**Zymomonas mobilis ZMO0191 (DSBA oxidoreductase)**

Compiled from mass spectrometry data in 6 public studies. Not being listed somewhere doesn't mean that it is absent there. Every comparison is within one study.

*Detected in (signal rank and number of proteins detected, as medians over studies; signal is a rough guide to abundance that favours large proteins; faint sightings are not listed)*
  cultured cells: #810 of 1500 (6 studies, 540 to 930)

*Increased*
  cell pellets of Zymomonas mobilis ZM4 expressing Caulobacter crescentus glycosyl hydrolase GH3 | cellobiose-adapted growth vs glucose growth | 1.6x (n=3)
  Zymomonas mobilis ZM4 cells grown in rich medium with glucose | aerobic vs anaerobic growth, rich medium, stationary phase | 1.5x (n=3)
  Zymomonas mobilis ZM4 cells grown in minimal medium with glucose vs Zymomonas mobilis ZM4 cells grown in rich medium with glucose | minimal vs rich medium, anaerobic, stationary phase | 1.6x (n=3)

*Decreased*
  Zymomonas mobilis ZM4 cultures grown anaerobically | 25% hydrolysate vs minimal medium | 1.5x (n=3)
  Zymomonas mobilis ZM4 cultures grown anaerobically | 50% hydrolysate vs minimal medium | 1.8x (n=3)